FNIP2 Folliculin-interacting protein 2, Homo sapiens

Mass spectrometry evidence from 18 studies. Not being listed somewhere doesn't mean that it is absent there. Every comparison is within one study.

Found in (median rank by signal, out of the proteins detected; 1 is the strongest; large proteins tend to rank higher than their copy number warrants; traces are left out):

• vertebra: rank 120 of 5700 (1 study)
• skull: rank 220 of 5100 (1 study)
• pelvis bone marrow: rank 400 of 5500 (1 study)
• pelvis: rank 480 of 5400 (1 study)
• vertebra bone marrow: rank 820 of 5400 (1 study)
• lymphoma cell lines: rank 2300 of 9100 (1 study)
• heart left ventricle: rank 2100 of 5500 (1 study)
• skull bone marrow: rank 2200 of 4300 (1 study)
• iPSC-derived macrophages: rank 4800 of 7200 (2 studies, 3600 to 6000)

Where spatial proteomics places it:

• nucleus (UniProt gives lysosome and cytoplasm): NCI-H2009 cells
• cytosol: iNeurons

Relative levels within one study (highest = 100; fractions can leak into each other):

• HPB-ALL cells 100, MOLT-4 cells 92, 697 cells 91, RCH-ACV cells 88, down to KOPN-8 cells 25
• vertebra 100, skull 36, pelvis 18

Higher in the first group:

• MLN4924 (2 µM, 24 h) vs DMSO — human HEK293T cells — 3.1x (n=3)
• Ngn2-induced neurons (18 days) vs hiPSCs — human hiPSC-derived Ngn2-induced neurons vs human hiPSCs — 2.6x (n=2)
• day 7 of neuronal induction vs undifferentiated iPSCs — human iPSC-derived cells carrying doxycycline-inducible NGN2, cultured feeder-free — 2.9x (n=3)
• day 14 of neuronal induction vs undifferentiated iPSCs — human iPSC-derived cells carrying doxycycline-inducible NGN2, cultured feeder-free — 3.5x (n=3)

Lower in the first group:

• doxycycline-induced SPG7 E409Q vs uninduced (DMSO) — human HEK cells with inducible His-tagged SPG7 — 2.8x (n=5)
• squamous cell carcinoma vs adenocarcinoma — early-stage non-small cell lung cancer tumours — 1.7x (n=32)
• large cell carcinoma vs adenocarcinoma — early-stage non-small cell lung cancer tumours — 1.4x (n=22)
• large cell neuroendocrine carcinoma vs adenocarcinoma — early-stage non-small cell lung cancer tumours — 1.4x (n=10)
• doxycycline-induced CDS2 knockout vs DMSO vehicle — human OMM2.5 uveal melanoma cells expressing Cas9 with a doxycycline-inducible CDS2 sgRNA — 1.7x (n=3)

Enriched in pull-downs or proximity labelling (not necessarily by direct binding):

• FNIP2 pull-down vs empty vector — affinity pull-downs from human HEK293 cells — 1200x (n=3)
• TurboID-TMEM192 vs cytosolic TurboID-NES, both after starvation and replenishment — streptavidin pull-downs of biotinylated proteins from human Flp-In T-REx 293 cells expressing TurboID fusions — quantified only in TMEM192 replenished (n=3)
• lysosomal APEX2 (LAMP1) vs cytosolic APEX2 (NES) — streptavidin pull-downs of APEX2-biotinylated proteins from human HEK293T cells — 32x (n=3)
• late endosome/lysosome APEX2 (LAMTOR1) vs cytosolic APEX2 (NES) — streptavidin pull-downs of APEX2-biotinylated proteins from human HEK293T cells — 11x (n=3)

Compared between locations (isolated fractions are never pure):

• skull vs vertebra — Homo sapiens — 2.5x lower (n=15)

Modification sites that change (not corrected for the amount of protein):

• S723 and/or S726 phosphorylation (Q9P278): 1Ins analog (10 nM, 15 min) vs unstimulated — human SH-SY5Y neuroblastoma cells, serum-starved for 4 h — quantified only in 1Ins analog (n=6)